Title: Mus musculus Kmt5a – N-lysine methyltransferase KMT5A

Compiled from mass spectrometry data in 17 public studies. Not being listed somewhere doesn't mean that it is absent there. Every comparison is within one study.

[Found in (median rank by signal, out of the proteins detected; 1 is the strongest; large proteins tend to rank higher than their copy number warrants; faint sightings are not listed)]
colon  no. 2500 of 8800 (1 study)
bone marrow neutrophils  no. 2100 of 4100 (2 studies, 2000 to 2100)
lung neutrophils  no. 2600 of 4200 (1 study)
induced regulatory T cells  no. 2600 of 3800 (1 study)
bone marrow inflammatory monocytes  no. 3900 of 6700 (1 study)

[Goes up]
activated vs naive — primary B cells from mouse lymph nodes — quantified only in Activated control (n=3)
CRM12 C. rodentium-attached cells (6 dpi) vs uninfected — EpCAM+ colonic epithelial cells sorted from distal colon of C57BL/6 mice — 1.4× (n=3)
Foxn1 overexpression vs GFP control, both in normoxia — cultured mouse keratinocytes co-cultured with dermal fibroblasts — 3.4×
Foxn1 overexpression vs GFP control, both in hypoxia — cultured mouse keratinocytes co-cultured with dermal fibroblasts — 5.4×
LPS (100 ng/ml, 24 h) vs untrained — macrophages differentiated in culture from mouse Hoxb8 progenitors with M-CSF — 1.8× (n=4)
cerulein-induced acute pancreatitis vs sham — pancreas of mice — 1.6× (n=6)

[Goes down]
Myc knockout vs control — splenic follicular B cells from mice, sorted and activated in culture with anti-IgM and IL-4 for 24 h — 1.9× (n=3)
200 nM halofuginone (5 h) vs untreated, in eIF2α A/A cells — mouse embryonic fibroblasts with non-phosphorylatable eIF2α (S51A, A/A) — 1.4× (n=2)
4 weeks vs 1 week of age — spleen of C57BL/6J mice — 1.6× (n=10)
pathogenic Th2 (TSLP + anti-GITR) vs classical Th2 polarisation, in HDAC1 knockout cells — in vitro polarised CD4+ T cells from spleen and lymph nodes of mice — 1.5× (n=4)

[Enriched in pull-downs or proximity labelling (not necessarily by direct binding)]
flow-sorted mitotic chromosomes vs mitotic lysate pellet — mitotic lysate pellet of metaphase-arrested mouse E14Tg2a embryonic stem cells — 5.6× (n=3)
BIN1 isoform 1-TurboID vs cytosolic TurboID proximity labeling — streptavidin pull-downs of TurboID-biotinylated proteins from mouse N2a neuroblastoma cells stably expressing TurboID, labelled with 50 µM biotin for 30 min — 2.3× (n=3)

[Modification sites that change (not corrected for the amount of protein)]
Y344 phosphotyrosine (Q2YDW7): Fgfr2 lacking exon 18 vs full-length Fgfr2 — mouse NMuMG mammary epithelial cells stably expressing the indicated construct — 2× higher (n=3)